# Glycine max Q38IW8 Triosephosphate isomerase

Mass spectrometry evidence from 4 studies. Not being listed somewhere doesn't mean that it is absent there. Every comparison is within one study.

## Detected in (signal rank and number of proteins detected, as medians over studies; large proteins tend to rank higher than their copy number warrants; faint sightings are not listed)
root  rank 28 of 5500 (1 study)
radicle  rank 24 of 3100 (1 study)
seed  rank 60 of 3500 (1 study)
leaf  rank 870 of 1900 (1 study)